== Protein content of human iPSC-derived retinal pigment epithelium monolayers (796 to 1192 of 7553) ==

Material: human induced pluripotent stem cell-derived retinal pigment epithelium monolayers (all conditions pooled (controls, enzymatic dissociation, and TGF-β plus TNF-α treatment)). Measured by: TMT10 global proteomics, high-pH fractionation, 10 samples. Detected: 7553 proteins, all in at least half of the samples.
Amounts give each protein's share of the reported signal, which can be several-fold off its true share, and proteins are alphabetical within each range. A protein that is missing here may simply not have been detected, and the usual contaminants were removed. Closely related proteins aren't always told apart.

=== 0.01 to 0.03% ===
ABCC4
ABHD14A-ACY1
ACADM
ACAP2
ACP2
ACSL1
ACTR2
ADK
ADNP
AGRN
AIFM1
AIMP1
AIMP2
AK2
AK4
ALDH1A1
ALDH3A2
ALDH4A1
ANKRD17
ANXA11
ANXA3
AP1B1
AP1M1
AP2M1
APEH
API5
APPL1
ARFGEF2
ARHGAP5
ARL3
ARL8A
ARPC2
ARPC5
ARSA
ARSB
ASMTL
ATOX1
ATP1A3
ATP1B1
ATP5F1C
ATP5PF
ATXN2
BCKDHA
BDH2
BIN1
BLMH
C1QBP
C1R
CA2
CACYBP
CADM1
CAMK2D
CAMSAP2
CAPN2
CBX1
CD2AP
CDC37
CDK11B
CDV3
CFL2
CHCHD3
CHID1
CHORDC1
CKB
CLGN
CLIC1
CLIC6
CLIP1
CLSTN1
CLTA
CMAS
CMBL
COL18A1
COMT
COPS2
COPS4
CORO1B
COTL1
CTBP1
CTNNAL1
CTPS2
CTR9
CUL1
CUL2
CUL3
CYB5R3
DBNL
DCTN2
DDI2
DDOST
DDX19A
DDX21
DECR1
DENND4C
DHX29
DLAT
DLST
DNAJB1
DNAJC8
DNPEP
DPP3
DPP7
DPYD
DPYSL5
DSTN
DYNC1LI2
ECPAS
EIF2AK2
EIF2B1
EIF2S2
EIF3B
EIF3E
EIF3H
EIF3I
EIF3J
EIF3L
EIF4A2
EIF4G3
EPHX2
ERBIN
ETFB
EWSR1
FABP3
FAM13A
FBXO2
FDXR
FERMT2
FHL1
FKBP1A
FKBP5
FLII
FLOT2
FNBP1L
FSCN1
FUCA1
FUS
FXR1
FYCO1
G3BP1
G6PD
GAB1
GAPVD1
GARS1
GCLC
GDI1
GGH
GIGYF2
GIT1
GNA13
GNAI2
GNB1
GOLGA3
GOT1
GPX1
GPX4
GRN
GSPT1
GSS
GTF2F1
H6PD
HACD3
HCFC1
HDAC1
HDAC2
HDGFL3
HECTD1
HIBADH
HIBCH
HMGB1/HMGB1P1
HMGCS1
HMGN1
IDE
IDH3A
IGF2BP2
ILVBL
IMPA1
IMPDH2
IPO9
ITGB8
IVD
IWS1
KDM3B
KHDRBS1
KIF13B
KYAT3
LASP1
LETM1
LMAN1
LRBA
LRPAP1
LUC7L2
MAGED2
MANBA
MAP7D1
MAPK1
MARS1
MFGE8
MIA2
MIA3
MIF
MPRIP
MRE11
MSH2
MTOR
MYLK
MYO1E
MYO7A
MYRF
NAGA
NAGLU
NAMPT
NANS
NAPA
NCCRP1
NEXN
NFIX
NIPBL
NIT2
NRDC
NUCB1
NUCB2
NUDT21
NUP153
NUP155
NUP205
NUP210
NUTF2
OTUB1
OXSR1
PABPN1
PACS1
PAK1
PAK4
PALM
PALS1
PARD3B
PARN
PARVA
PBRM1
PCBP2
PCMT1
PCNA
PDCD5
PDHB
PDIA5
PDLIM4
PDZD2
PFKFB2
PGLS
PGM2
PHIP
PIK3C2A
PIKFYVE
PITPNB
PITRM1
PKP2
PLEKHA7
PLPBP
PLS1
PM20D2
PML
POLR2A
POR
PPA2
PPFIA1
PPHLN1
PPM1G
PPP1CB
PPP4R3A
PPP5C
PPP6R3
PRMT1
PRPF19
PRPF38B
PRPF40A
PRPF6
PRRC2C
PSMA5
PSMB1
PSMB5
PSMB7
PSMD12
PSMD4
PSMD6
PSMD8
PSPC1
PTBP1
PTGFRN
PTPN1
PTPN23
QPRT
RAB11B
RAB2A
RAB3GAP2
RAB6A
RABEP1
RABL6
RAC1/RAC2
RAD23B
RALY
RANGAP1
RASGRF2
RBBP7
RBM12B
RBM4
RCC1
RCN2
REPS1
RLBP1
RNPEP
ROCK1
RPL10A
RPL17
RPL18A
RPL23A
RPL24
RPL28
RPL7
RPL7A
RPS12
RPS6
RPS8
RTN4
RTRAF
SARNP
SARS1
SASH1
SCAF1
SCAMP3
SCFD1
SDHB
SEC23A
SEC23IP
SEPTIN11
SEPTIN7
SERPINB6
SF3A3
SF3B5
SH3GL1
SIAE
SKIC3
SLC16A1
SLC4A2
SMARCA4
SNRNP70
SPART
SPECC1
SRI
SRSF9
SSRP1
STAG2
STAM
STAT3
STX7
SUB1
SUCLG1
SUGP2
SUPT16H
SUPT5H
SUPT6H
SYMPK
TCERG1
TDRP
TMED10
TMX1
TPD52L1
TRAP1
TRIM25
TRIP11
TSN
TTC38
TUBB
TWF1
TXNDC5
TXNRD1
UACA
UBA6
UBE2N/UBE2NL
UBE2O
UBE3A
UGDH
USP5
VAPA
VDAC3
VPS11
VPS26A
VPS4A
WARS1
WDFY1
WDR11
WRNIP1
XPO7
YLPM1
ZC3H13
ZC3HC1
ZYX
ZZEF1